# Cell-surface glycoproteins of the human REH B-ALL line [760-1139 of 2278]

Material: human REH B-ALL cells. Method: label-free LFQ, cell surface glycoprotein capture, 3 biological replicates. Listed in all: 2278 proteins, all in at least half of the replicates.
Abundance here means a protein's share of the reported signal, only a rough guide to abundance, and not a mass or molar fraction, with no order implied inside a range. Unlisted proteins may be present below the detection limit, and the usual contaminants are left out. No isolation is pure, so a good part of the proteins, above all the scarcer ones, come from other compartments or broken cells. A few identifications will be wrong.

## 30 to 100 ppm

| gene | name | annotated in |
| --- | --- | --- |
| AARS1 | Alanine--tRNA ligase, cytoplasmic | cytoplasm and nucleus |
| ABCC5 | ATP-binding cassette sub-family C member 5 | basolateral cell membrane and Golgi |
| ABCF1 | ATP-binding cassette sub-family F member 1 | cytoplasm and nucleus |
| ABI1 | Abl interactor 1 | cytoplasm and nucleus |
| ACIN1 | Apoptotic chromatin condensation inducer in the nucleus | nucleus and nucleoplasm |
| ACLY | ATP-citrate synthase | cytoplasm and cytosol |
| ACO2 | Aconitate hydratase, mitochondrial | mitochondrion |
| ACP1 | Low molecular weight phosphotyrosine protein phosphatase | cytoplasm |
| ACSL3 | Fatty acid CoA ligase Acsl3 | mitochondrion and peroxisome |
| ACTR2 | Actin-related protein 2 | cytoplasm and cytoskeleton |
| ADAM9 | Disintegrin and metalloproteinase domain-containing protein 9 | cell membrane and secreted |
| ADAR | Double-stranded RNA-specific adenosine deaminase | cytoplasm and nucleus |
| ADGRE2 | Adhesion G protein-coupled receptor E2 | cell membrane and cell projection |
| AGPS | Alkyldihydroxyacetonephosphate synthase, peroxisomal | peroxisome |
| AHCY | Adenosylhomocysteinase | cytoplasm and melanosome |
| AHSA1 | Activator of 90 kDa heat shock protein ATPase homolog 1 | cytoplasm and cytosol |
| AKAP8L | A-kinase anchor protein 8-like | nucleus and pml body |
| ALDH18A1 | Delta-1-pyrroline-5-carboxylate synthase | mitochondrion |
| ALYREF | THO complex subunit 4 | nucleus and cytoplasm |
| AP2B1 | AP-2 complex subunit beta | cell membrane and membrane |
| AP2M1 | AP-2 complex subunit mu | cell membrane and membrane |
| AP3B1 | AP-3 complex subunit beta-1 | cytoplasmic vesicle and clathrin-coated vesicle membrane |
| AP3D1 | AP-3 complex subunit delta-1 | cytoplasm and Golgi |
| AP3M1 | AP-3 complex subunit mu-1 | Golgi and cytoplasmic vesicle membrane |
| APMAP | Adipocyte plasma membrane-associated protein | membrane |
| APP | Amyloid-beta precursor protein | cell membrane and membrane |
| ARF1/ARF3 | ADP-ribosylation factor 1 | Golgi and synapse |
| ARF4 | ADP-ribosylation factor 4 | Golgi and membrane |
| ARGLU1 | Arginine and glutamate-rich protein 1 | nucleus and chromosome |
| ARHGAP45 | Rho GTPase-activating protein 45 | cytoplasm and cell projection |
| ARHGDIB | Rho GDP-dissociation inhibitor 2 | cytoplasm and cytosol |
| ARHGEF1 | Rho guanine nucleotide exchange factor 1 | cytoplasm and membrane |
| ARL1 | ADP-ribosylation factor-like protein 1 | Golgi and membrane |
| ATL3 | Atlastin-3 | endoplasmic reticulum |
| ATP11B | Phospholipid-transporting ATPase IF | recycling endosome membrane and early endosome |
| ATP5PB | ATP synthase peripheral stalk subunit b, mitochondrial | mitochondrion |
| ATP5PO | ATP synthase peripheral stalk subunit OSCP, mitochondrial | mitochondrion |
| ATRN | Attractin | cell membrane and secreted |
| ATXN10 | Ataxin-10 | cytoplasm and perinuclear region |
| BAZ1A | Bromodomain adjacent to zinc finger domain protein 1A | nucleus |
| BCLAF1 | Bcl-2-associated transcription factor 1 | cytoplasm and nucleus |
| BDH1 | D-beta-hydroxybutyrate dehydrogenase, mitochondrial | mitochondrion |
| BLTP1 | Bridge-like lipid transfer protein family member 1 | cell membrane and endoplasmic reticulum |
| BTN3A2 | Butyrophilin subfamily 3 member A2 | cell membrane |
| C16orf54 | Transmembrane protein C16orf54 | membrane |
| C1orf159 | Uncharacterized protein C1orf159 | membrane |
| CALCOCO2 | Calcium-binding and coiled-coil domain-containing protein 2 | cytoplasm and perinuclear region |
| CALM1 | Calmodulin |  |
| CALR | Calreticulin | endoplasmic reticulum and cytoplasm |
| CALU | Calumenin | endoplasmic reticulum and Golgi |
| CAPZB | F-actin-capping protein subunit beta | cytoplasm and cytoskeleton |
| CAT | Catalase | peroxisome |
| CBX3 | Chromobox protein homolog 3 | nucleus |
| CBX5 | Chromobox protein homolog 5 | nucleus and chromosome |
| CCDC47 | PAT complex subunit CCDC47 | endoplasmic reticulum and rough endoplasmic reticulum membrane |
| CCDC51 | Mitochondrial potassium channel | mitochondrion |
| CD248 | Endosialin | membrane |
| CD300A | CMRF35-like molecule 8 | cell membrane |
| CDC42 | Cell division control protein 42 homolog | cell membrane and cytoplasm |
| CDC5L | Cell division cycle 5-like protein | nucleus and cytoplasm |
| CDK5 | Cyclin-dependent kinase 5 | cytoplasm and nucleus |
| CDK6 | Cyclin-dependent kinase 6 | cytoplasm and nucleus |
| CEACAM21 | Cell adhesion molecule CEACAM21 | membrane |
| CHAMP1 | Chromosome alignment-maintaining phosphoprotein 1 | nucleus and chromosome |
| CHD1 | Chromodomain-helicase-DNA-binding protein 1 | nucleus and cytoplasm |
| CKAP5 | Cytoskeleton-associated protein 5 | cytoplasm and cytoskeleton |
| CLEC2B | C-type lectin domain family 2 member B | cell membrane and Golgi |
| CLPX | ATP-dependent clpX-like chaperone, mitochondrial | mitochondrion |
| COPB2 | Coatomer subunit beta' | cytoplasm and cytosol |
| COPG2 | Coatomer subunit gamma-2 | cytoplasm and cytosol |
| CORO1A | Coronin-1A | cytoplasm and cytoskeleton |
| COX5B | Cytochrome c oxidase subunit 5B, mitochondrial | mitochondrion |
| COX6A1 | Cytochrome c oxidase subunit 6A1, mitochondrial | mitochondrion |
| COX6C | Cytochrome c oxidase subunit 6C | mitochondrion |
| CPNE1 | Copine-1 | nucleus and cytoplasm |
| CPNE3 | Copine-3 | nucleus and cytoplasm |
| CPT1A | Carnitine O-palmitoyltransferase 1, liver isoform | mitochondrion |
| CRIP1 | Cysteine-rich protein 1 |  |
| CS | Citrate synthase, mitochondrial | mitochondrion |
| CTCF | Transcriptional repressor CTCF | nucleus and nucleoplasm |
| CTSC | Dipeptidyl peptidase 1 | lysosome |
| CUL5 | Cullin-5 | nucleus |
| CYFIP1 | Cytoplasmic FMR1-interacting protein 1 | cytoplasm and perinuclear region |
| CYSLTR1 | Cysteinyl leukotriene receptor 1 | cell membrane |
| DBN1 | Drebrin | cytoplasm and cell projection |
| DCBLD2 | Discoidin, CUB and LCCL domain-containing protein 2 | membrane |
| DCTN1 | Dynactin subunit 1 | cytoplasm and cytoskeleton |
| DDX1 | ATP-dependent RNA helicase DDX1 | nucleus and cytoplasm |
| DDX10 | Probable ATP-dependent RNA helicase DDX10 | cytoplasm and nucleus |
| DDX18 | ATP-dependent RNA helicase DDX18 | nucleus and nucleolus |
| DDX19A | ATP-dependent RNA helicase DDX19A | cytoplasm and nucleus |
| DDX6 | Probable ATP-dependent RNA helicase DDX6 | cytoplasm and p-body |
| DECR1 | 2,4-dienoyl-CoA reductase [(3E)-enoyl-CoA-producing], mitochondrial | mitochondrion |
| DEK | Protein DEK | nucleus |
| DERL1 | Derlin-1 | endoplasmic reticulum |
| DIMT1 | Dimethyladenosine transferase | nucleus and nucleoplasm |
| DIP2B | Disco-interacting protein 2 homolog B | cell projection and dendrite |
| DLD | Dihydrolipoyl dehydrogenase, mitochondrial | mitochondrion and nucleus |
| DNAJA2 | DnaJ homolog subfamily A member 2 | membrane |
| DNAJC13 | DnaJ homolog subfamily C member 13 | early endosome and early endosome membrane |
| DNMT1 | DNA (cytosine-5)-methyltransferase 1 | nucleus |
| DOCK8 | Dedicator of cytokinesis protein 8 | cytoplasm and cell membrane |
| EBF1/EBF3 | Transcription factor COE1 | nucleus |
| ECPAS | Proteasome adapter and scaffold protein ECM29 | endoplasmic reticulum and endosome |
| EEF1B2 | Elongation factor 1-beta |  |
| EFR3A | Protein EFR3 homolog A | cell membrane and cytoplasm |
| EIF2S3/EIF2S3B | Eukaryotic translation initiation factor 2 subunit 3 | cytoplasm and cytosol |
| EIF3C/EIF3CL | Eukaryotic translation initiation factor 3 subunit C | cytoplasm |
| EIF3E | Eukaryotic translation initiation factor 3 subunit E | cytoplasm and nucleus |
| EIF3F | Eukaryotic translation initiation factor 3 subunit F | cytoplasm |
| EIF3G | Eukaryotic translation initiation factor 3 subunit G | cytoplasm and nucleus |
| EIF3I | Eukaryotic translation initiation factor 3 subunit I | cytoplasm |
| EIF4A3 | Eukaryotic initiation factor 4A-III | nucleus and cytoplasm |
| ELOC | Elongin-C | nucleus |
| EMC1 | ER membrane protein complex subunit 1 | endoplasmic reticulum |
| ERH | Enhancer of rudimentary homolog | nucleus |
| ERO1A | ERO1-like protein alpha | endoplasmic reticulum and Golgi |
| ERP44 | Endoplasmic reticulum resident protein 44 | endoplasmic reticulum |
| ETFA | Electron transfer flavoprotein subunit alpha, mitochondrial | mitochondrion |
| FABP5 | Fatty acid-binding protein 5 | cytoplasm and nucleus |
| FAM120A | Constitutive coactivator of PPAR-gamma-like protein 1 | cytoplasm and cell membrane |
| FANCI | Fanconi anemia group I protein | nucleus and cytoplasm |
| FARSB | Phenylalanine--tRNA ligase beta subunit | cytoplasm |
| FBLL1 | RNA 2'-O-methyltransferase FBLL1 | nucleus and nucleolus |
| FERMT3 | Fermitin family homolog 3 | cell projection and podosome |
| FH | Fumarate hydratase, mitochondrial | mitochondrion and cytoplasm |
| FLOT2 | Flotillin-2 | cell membrane and membrane |
| FUBP1 | Far upstream element-binding protein 1 | nucleus |
| FUS | RNA-binding protein FUS | nucleus |
| FZD1 | Frizzled-1 | cell membrane |
| GALK1 | Galactokinase |  |
| GALNT1 | Polypeptide N-acetylgalactosaminyltransferase 1 | Golgi and secreted |
| GAR1 | H/ACA ribonucleoprotein complex subunit 1 | nucleus and nucleolus |
| GARS1 | Glycine--tRNA ligase | cytoplasm and cell projection |
| GATAD2B | Transcriptional repressor p66-beta | nucleus and chromosome |
| GFPT1 | Glutamine--fructose-6-phosphate aminotransferase [isomerizing] 1 |  |
| GLYR1 | Cytokine-like nuclear factor N-PAC | nucleus and chromosome |
| GMPS | GMP synthase [glutamine-hydrolyzing] | cytoplasm and cytosol |
| GNA15 | Guanine nucleotide-binding protein subunit alpha-15 |  |
| GNAI1 | Guanine nucleotide-binding protein G(i) subunit alpha-1 | nucleus and cytoplasm |
| GNAS | Guanine nucleotide-binding protein G(s) subunit alpha isoforms short | cell membrane |
| GNB2 | Guanine nucleotide-binding protein G(I)/G(S)/G(T) subunit beta-2 | cytoplasm and perinuclear region |
| GOLM1 | Golgi membrane protein 1 | Golgi |
| GRB2 | Growth factor receptor-bound protein 2 | nucleus and cytoplasm |
| GSTP1 | Glutathione S-transferase P | cytoplasm and mitochondrion |
| H2AZ2/H2AZ1 | Histone H2A.V | nucleus and chromosome |
| H2BC21/H2BC3/H2BC17/… | Histone H2B type 2-E | nucleus and chromosome |
| HACD3 | Very-long-chain (3R)-3-hydroxyacyl-CoA dehydratase 3 | endoplasmic reticulum |
| HADH | Hydroxyacyl-coenzyme A dehydrogenase, mitochondrial | mitochondrion |
| HDAC1 | Histone deacetylase 1 | nucleus |
| HDAC2 | Histone deacetylase 2 | nucleus and cytoplasm |
| HEATR1 | HEAT repeat-containing protein 1 | nucleus and nucleolus |
| HK1 | Hexokinase-1 | mitochondrion and cytoplasm |
| HLA-E | HLA class I histocompatibility antigen, alpha chain E | cell membrane and Golgi |
| HM13 | Signal peptide peptidase | endoplasmic reticulum and membrane |
| HNRNPH3 | Heterogeneous nuclear ribonucleoprotein H3 | nucleus |
| HS2ST1 | Heparan sulfate 2-O-sulfotransferase 1 | Golgi |
| HSD17B4 | Peroxisomal multifunctional enzyme type 2 | peroxisome |
| HSPB1 | Heat shock protein beta-1 | cytoplasm and nucleus |
| IGF2BP3 | Insulin-like growth factor 2 mRNA-binding protein 3 | nucleus and cytoplasm |
| IGLL1 | Immunoglobulin lambda-like polypeptide 1 | endoplasmic reticulum and secreted |
| IL2RG | Cytokine receptor common subunit gamma | cell membrane and cell surface |
| IMPDH2 | Inosine-5'-monophosphate dehydrogenase 2 | cytoplasm and nucleus |
| INTS7 | Integrator complex subunit 7 | nucleus and chromosome |
| IRAG2 | Inositol 1,4,5-triphosphate receptor associated 2 | cytoplasm and endoplasmic reticulum |
| JAG1 | Protein jagged-1 | membrane and cell membrane |
| JAM2 | Junctional adhesion molecule B | cell membrane and cell junction |
| KCNN4 | Intermediate conductance calcium-activated potassium channel protein 4 | cell membrane and cell projection |
| KDELR1 | ER lumen protein-retaining receptor 1 | Golgi and cytoplasmic vesicle |
| KHDRBS1 | KH domain-containing, RNA-binding, signal transduction-associated protein 1 | nucleus and cytoplasm |
| KHSRP | Far upstream element-binding protein 2 | nucleus and cytoplasm |
| KPNA2 | Importin subunit alpha-1 | cytoplasm and nucleus |
| KTN1 | Kinectin | endoplasmic reticulum |
| LARP1 | La-related protein 1 | cytoplasm and cytoplasmic granule |
| LAS1L | Ribosomal biogenesis protein LAS1L | nucleus and nucleolus |
| LAT2 | Linker for activation of T-cells family member 2 | cell membrane |
| LETM1 | Mitochondrial proton/calcium exchanger protein | mitochondrion |
| LGALS3BP | Galectin-3-binding protein | secreted and extracellular space |
| LGALS8 | Galectin-8 | cytoplasmic vesicle and cytoplasm |
| LMAN2 | Vesicular integral-membrane protein VIP36 | endoplasmic reticulum and Golgi |
| LONP1 | Lon protease homolog, mitochondrial | mitochondrion |
| LRP8 | Low-density lipoprotein receptor-related protein 8 | cell membrane and secreted |
| LTB | Lymphotoxin-beta | membrane |
| LUC7L3 | Luc7-like protein 3 | nucleus |
| LY9 | T-lymphocyte surface antigen Ly-9 | membrane and cell membrane |
| MACF1 | Microtubule-actin cross-linking factor 1, isoforms 1/2/3/4/5 | cytoplasm and cytoskeleton |
| MAGT1 | Dolichyl-diphosphooligosaccharide--protein glycosyltransferase subunit MAGT1 | cell membrane and endoplasmic reticulum |
| MAN2B1 | Lysosomal alpha-mannosidase | lysosome |
| MAP2K2 | Dual specificity mitogen-activated protein kinase kinase 2 | cytoplasm and membrane |
| MAP4K4 | Mitogen-activated protein kinase kinase kinase kinase 4 | cytoplasm |
| ME2 | NAD-dependent malic enzyme, mitochondrial | mitochondrion |
| MPP1 | 55 kDa erythrocyte membrane protein | cell membrane and cell projection |
| MRPL37 | Large ribosomal subunit protein mL37 | mitochondrion |
| MRPL44 | Large ribosomal subunit protein mL44 | mitochondrion |
| MRPS22 | Small ribosomal subunit protein mS22 | mitochondrion |
| MRPS5 | Small ribosomal subunit protein uS5m | mitochondrion |
| MT-CO3 | Cytochrome c oxidase subunit 3 | mitochondrion |
| MYH14 | Myosin-14 |  |
| MYL12A/MYL12B | Myosin regulatory light chain 12A |  |
| MYO5A | Unconventional myosin-Va |  |
| MYO9B | Unconventional myosin-IXb | cytoplasm and cell cortex |
| NASP | Nuclear autoantigenic sperm protein | cytoplasm and nucleus |
| NDC1 | Nucleoporin NDC1 | nucleus and nuclear pore complex |
| NDUFA10 | NADH dehydrogenase [ubiquinone] 1 alpha subcomplex subunit 10, mitochondrial | mitochondrion |
| NDUFA12 | NADH dehydrogenase [ubiquinone] 1 alpha subcomplex subunit 12 | mitochondrion |
| NDUFA5 | NADH dehydrogenase [ubiquinone] 1 alpha subcomplex subunit 5 | mitochondrion |
| NDUFS2 | NADH dehydrogenase [ubiquinone] iron-sulfur protein 2, mitochondrial | mitochondrion |
| NDUFV1 | NADH dehydrogenase [ubiquinone] flavoprotein 1, mitochondrial | mitochondrion |
| NGLY1 | Peptide-N(4)-(N-acetyl-beta-glucosaminyl)asparagine amidase | cytoplasm |
| NHP2 | H/ACA ribonucleoprotein complex subunit 2 | nucleus and nucleolus |
| NLGN2 | Neuroligin-2 | cell membrane and postsynaptic cell membrane |
| NOC2L | Nucleolar complex protein 2 homolog | nucleus and nucleoplasm |
| NOL9 | Polynucleotide 5'-hydroxyl-kinase NOL9 | nucleus and nucleolus |
| NOP53 | Ribosome biogenesis protein NOP53 | nucleus and nucleolus |
| NSA2 | Ribosome biogenesis protein NSA2 homolog | nucleus and nucleolus |
| NUDT21 | Cleavage and polyadenylation specificity factor subunit 5 | nucleus and cytoplasm |
| NUP160 | Nuclear pore complex protein Nup160 | nucleus and nuclear pore complex |
| NUP188 | Nucleoporin NUP188 | nucleus and nuclear pore complex |
| NUP214 | Nuclear pore complex protein Nup214 | nucleus and nuclear pore complex |
| NUP98 | Nuclear pore complex protein Nup98-Nup96 | nucleus and nuclear pore complex |
| OSBPL8 | Oxysterol-binding protein-related protein 8 | endoplasmic reticulum and nucleus |
| OXCT1 | Succinyl-CoA:3-ketoacid coenzyme A transferase 1, mitochondrial | mitochondrion |
| P2RX7 | P2X purinoceptor 7 | cell membrane |
| PA2G4 | Proliferation-associated protein 2G4 | cytoplasm and nucleus |
| PBRM1 | Protein polybromo-1 | nucleus |
| PCID2 | PCI domain-containing protein 2 | cytoplasm and nucleus |
| PCK2 | Phosphoenolpyruvate carboxykinase [GTP], mitochondrial | mitochondrion |
| PFKM | ATP-dependent 6-phosphofructokinase, muscle type | cytoplasm |
| PIK3AP1 | Phosphoinositide 3-kinase adapter protein 1 | cytoplasm and cell membrane |
| PLP2 | Proteolipid protein 2 | membrane |
| PLPP1 | Phospholipid phosphatase 1 | cell membrane and apical cell membrane |
| PMPCB | Mitochondrial-processing peptidase subunit beta | mitochondrion |
| POGZ | Pogo transposable element with ZNF domain | nucleus and chromosome |
| POLR2B | DNA-directed RNA polymerase II subunit RPB2 | nucleus |
| PPA1 | Inorganic pyrophosphatase | cytoplasm |
| PPP6R1 | Serine/threonine-protein phosphatase 6 regulatory subunit 1 | cytoplasm |
| PRDX2 | Peroxiredoxin-2 | cytoplasm |
| PRDX4 | Peroxiredoxin-4 | cytoplasm and endoplasmic reticulum |
| PRDX6 | Peroxiredoxin-6 | cytoplasm and lysosome |
| PRKCSH | Glucosidase 2 subunit beta | endoplasmic reticulum |
| PRMT5 | Protein arginine N-methyltransferase 5 | cytoplasm and nucleus |
| PRP4K | Serine/threonine-protein kinase PRP4 homolog | nucleus and chromosome |
| PRPS1 | Ribose-phosphate pyrophosphokinase 1 |  |
| PSMC1 | 26S proteasome regulatory subunit 4 | cytoplasm and nucleus |
| PSMC3 | 26S proteasome regulatory subunit 6A | cytoplasm and nucleus |
| PSMC4 | 26S proteasome regulatory subunit 6B | cytoplasm and nucleus |
| PSMC6 | 26S proteasome regulatory subunit 10B | cytoplasm and nucleus |
| PSMD11 | 26S proteasome non-ATPase regulatory subunit 11 | nucleus and cytoplasm |
| PSMD6 | 26S proteasome non-ATPase regulatory subunit 6 |  |
| PSME1 | Proteasome activator complex subunit 1 |  |
| PSME2 | Proteasome activator complex subunit 2 |  |
| PTCD3 | Small ribosomal subunit protein mS39 | mitochondrion |
| PTK2B | Protein-tyrosine kinase 2-beta | cytoplasm and perinuclear region |
| PTPRM | Receptor-type tyrosine-protein phosphatase mu | cell membrane |
| PTPRS | Receptor-type tyrosine-protein phosphatase S | cell membrane and cell projection |
| RAB10 | Ras-related protein Rab-10 | cytoplasmic vesicle membrane and Golgi |
| RAB11B/RAB11A | Ras-related protein Rab-11B | recycling endosome membrane and cytoplasmic vesicle |
| RAB21 | Ras-related protein Rab-21 | endoplasmic reticulum and Golgi |
| RAB2A | Ras-related protein Rab-2A | endoplasmic reticulum and melanosome |
| RAB5C | Ras-related protein Rab-5C | cell membrane and early endosome membrane |
| RAB6A/RAB6B | Ras-related protein Rab-6A | Golgi and cytoplasmic vesicle |
| RALY | RNA-binding protein Raly | nucleus |
| RANBP1 | Ran-specific GTPase-activating protein |  |
| RB1 | Retinoblastoma-associated protein | nucleus and cytoplasm |
| RBM15 | RNA-binding protein 15 | nucleus and nucleoplasm |
| RCN2 | Reticulocalbin-2 | endoplasmic reticulum |
| RELT | Tumor necrosis factor receptor superfamily member 19L | cell membrane and cytoplasm |
| RFC2 | Replication factor C subunit 2 | nucleus |
| RFC3 | Replication factor C subunit 3 | nucleus |
| RFC4 | Replication factor C subunit 4 | nucleus |
| RFTN1 | Raftlin | cell membrane and cytoplasm |
| RHOA | Transforming protein RhoA | cell membrane and cytoplasm |
| RNF130 | E3 ubiquitin-protein ligase RNF130 | membrane and cytoplasm |
| RPA1 | Replication protein A 70 kDa DNA-binding subunit | nucleus and pml body |
| RPL22 | Large ribosomal subunit protein eL22 | cytoplasm |
| RPL23A | Large ribosomal subunit protein uL23 | cytoplasm and nucleus |
| RPL31 | Large ribosomal subunit protein eL31 | cytoplasm |
| RPL35 | Large ribosomal subunit protein uL29 | cytoplasm |
| RPL36 | Large ribosomal subunit protein eL36 | cytoplasm and cytosol |
| RPLP1 | Large ribosomal subunit protein P1 |  |
| RPS10/RPS10P5 | Small ribosomal subunit protein eS10 | cytoplasm and nucleus |
| RPS25 | Small ribosomal subunit protein eS25 | cytoplasm |
| RPS27L | Ribosomal protein eS27-like |  |
| RPSA | Small ribosomal subunit protein uS2 | cell membrane and cytoplasm |
| RSL1D1 | Ribosomal L1 domain-containing protein 1 | nucleus and nucleolus |
| RSRC1 | Serine/Arginine-related protein 53 | nucleus and cytoplasm |
| RTN4 | Reticulon-4 | endoplasmic reticulum and cell membrane |
| RUNX1 | Runt-related transcription factor 1 | nucleus |
| SAFB | Scaffold attachment factor B1 | nucleus |
| SAMM50 | Sorting and assembly machinery component 50 homolog | mitochondrion and cytoplasm |
| SART3 | Spliceosome associated factor 3, U4/U6 recycling protein | nucleus and nucleoplasm |
| SCRIB | Protein scribble homolog | cell membrane and cell junction |
| SEC16A | Protein transport protein Sec16A | endoplasmic reticulum and Golgi |
| SEC63 | Translocation protein SEC63 homolog | endoplasmic reticulum |
| SEMA4A | Semaphorin-4A | cell membrane |
| SEPTIN7 | Septin-7 | cytoplasm and chromosome |
| SERBP1 | SERPINE1 mRNA-binding protein 1 | cytoplasm and nucleus |
| SF3A1 | Splicing factor 3A subunit 1 | nucleus |
| SF3A3 | Splicing factor 3A subunit 3 | nucleus |
| SF3B2 | Splicing factor 3B subunit 2 | nucleus |
| SF3B6 | Splicing factor 3B subunit 6 | nucleus |
| SLC16A2 | Monocarboxylate transporter 8 | cell membrane and apical cell membrane |
| SLC1A3 | Excitatory amino acid transporter 1 | cell membrane |
| SLC20A2 | Sodium-dependent phosphate transporter 2 | cell membrane and apical cell membrane |
| SLC22A16 | Solute carrier family 22 member 16 | cell membrane |
| SLC23A2 | Solute carrier family 23 member 2 | cell membrane |
| SLC25A13 | Electrogenic aspartate/glutamate antiporter SLC25A13, mitochondrial | mitochondrion |
| SLC43A2 | Large neutral amino acids transporter small subunit 4 | cell membrane and basolateral cell membrane |
| SLC4A4 | Electrogenic sodium bicarbonate cotransporter 1 | basolateral cell membrane and cell membrane |
| SLC7A11 | Cystine/glutamate transporter | cell membrane and cell projection |
| SLC8A1 | Sodium/calcium exchanger 1 | cell membrane |
| SLITRK5 | SLIT and NTRK-like protein 5 | membrane |
| SMARCC2 | SWI/SNF complex subunit SMARCC2 | nucleus |
| SMARCD2 | SWI/SNF-related matrix-associated actin-dependent regulator of chromatin subfamily D member 2 | nucleus |
| SMCHD1 | Structural maintenance of chromosomes flexible hinge domain-containing protein 1 | chromosome |
| SMPD4 | Sphingomyelin phosphodiesterase 4 | endoplasmic reticulum and Golgi |
| SNRPA | U1 small nuclear ribonucleoprotein A | nucleus |
| SNRPD2 | Small nuclear ribonucleoprotein Sm D2 | cytoplasm and cytosol |
| SORT1 | Sortilin | Golgi and endosome membrane |
| SPPL2A | Signal peptide peptidase-like 2A | late endosome membrane and lysosome |
| SPPL2B | Signal peptide peptidase-like 2B | cell membrane and Golgi |
| SRP14 | Signal recognition particle 14 kDa protein | cytoplasm |
| SRP72 | Signal recognition particle subunit SRP72 | cytoplasm and endoplasmic reticulum |
| SRP9 | Signal recognition particle 9 kDa protein | cytoplasm |
| SRSF1 | Serine/arginine-rich splicing factor 1 | cytoplasm and nucleus |
| SRSF6 | Serine/arginine-rich splicing factor 6 | nucleus |
| STIP1 | Stress-induced-phosphoprotein 1 | cytoplasm and nucleus |
| STK39 | STE20/SPS1-related proline-alanine-rich protein kinase | cytoplasm and nucleus |
| STRBP | Spermatid perinuclear RNA-binding protein | cytoplasm |
| SUGP2 | SURP and G-patch domain-containing protein 2 | nucleus |
| SUN2 | SUN domain-containing protein 2 | nucleus and endosome membrane |
| SUPT5H | Transcription elongation factor SPT5 | nucleus |
| SURF4 | Surfeit locus protein 4 | endoplasmic reticulum and Golgi |
| SV2A | Synaptic vesicle glycoprotein 2A | presynapse and cytoplasmic vesicle |
| TAP2 | Antigen peptide transporter 2 | endoplasmic reticulum |
| TARDBP | TAR DNA-binding protein 43 | nucleus and cytoplasm |
| TDRD15 | Tudor domain-containing protein 15 |  |
| TEX10 | Testis-expressed protein 10 | nucleus and nucleoplasm |
| TFAM | Transcription factor A, mitochondrial | mitochondrion |
| THOC2 | THO complex subunit 2 | nucleus and cytoplasm |
| THSD7A | Thrombospondin type-1 domain-containing protein 7A | cell membrane and cell projection |
| TIMM44 | Mitochondrial import inner membrane translocase subunit TIM44 | mitochondrion |
| TLR1 | Toll-like receptor 1 | cell membrane and cytoplasmic vesicle |
| TLR6 | Toll-like receptor 6 | cell membrane and cytoplasmic vesicle |
| TMC8 | Transmembrane channel-like protein 8 | endoplasmic reticulum and Golgi |
| TMEM165 | Putative divalent cation/proton antiporter TMEM165 | Golgi |
| TMX1 | Thioredoxin-related transmembrane protein 1 | endoplasmic reticulum and mitochondrion |
| TNFRSF10B | Tumor necrosis factor receptor superfamily member 10B | membrane |
| TNFRSF13C | Tumor necrosis factor receptor superfamily member 13C | membrane |
| TNFRSF14 | Tumor necrosis factor receptor superfamily member 14 | cell membrane |
| TNFSF4 | Tumor necrosis factor ligand superfamily member 4 | membrane |
| TNPO1 | Transportin-1 | cytoplasm and nucleus |
| TNPO2 | Transportin-2 | cytoplasm and nucleus |
| TNPO3 | Transportin-3 | nucleus and cytoplasm |
| TOMM70 | Mitochondrial import receptor subunit TOM70 | mitochondrion |
| TOR1AIP1 | Torsin-1A-interacting protein 1 | nucleus |
| TRIM25 | E3 ubiquitin/ISG15 ligase TRIM25 | cytoplasm and stress granule |
| TRIP13 | Pachytene checkpoint protein 2 homolog |  |
| TRMT10C | tRNA methyltransferase 10 homolog C | mitochondrion |
| TTYH2 | Protein tweety homolog 2 | cell membrane |
| TTYH3 | Protein tweety homolog 3 | cell membrane |
| TUBA4A | Tubulin alpha-4A chain | cytoplasm and cytoskeleton |
| TUBG1/TUBG2 | Tubulin gamma-1 chain | cytoplasm and cytoskeleton |
| TXN | Thioredoxin | nucleus and cytoplasm |
| TXNDC5 | Thioredoxin domain-containing protein 5 | endoplasmic reticulum |
| TYRO3 | Tyrosine-protein kinase receptor TYRO3 | cell membrane |
| UBR4 | E3 ubiquitin-protein ligase UBR4 | cytoplasm and cytoskeleton |
| UBTF | Nucleolar transcription factor 1 | nucleus and nucleolus |
| UNC45A | Protein unc-45 homolog A | cytoplasm and perinuclear region |
| USP7 | Ubiquitin carboxyl-terminal hydrolase 7 | nucleus and cytoplasm |
| USP9X | Ubiquitin carboxyl-terminal hydrolase 9X | cytoplasm and cytosol |
| UTP20 | Small subunit processome component 20 homolog | nucleus and nucleolus |
| VPS4B | Vacuolar protein sorting-associated protein 4B | late endosome membrane |
| XPO5 | Exportin-5 | nucleus and cytoplasm |
| XPO7 | Exportin-7 | cytoplasm and nucleus |
| XRN2 | 5'-3' exoribonuclease 2 | nucleus and nucleolus |
| YWHAB | 14-3-3 protein beta/alpha | cytoplasm and melanosome |
| ZDHHC5 | Palmitoyltransferase ZDHHC5 | cell membrane and synapse |
| ZMYM3 | Zinc finger MYM-type protein 3 | nucleus |
| ZNF22 | Zinc finger protein 22 | nucleus |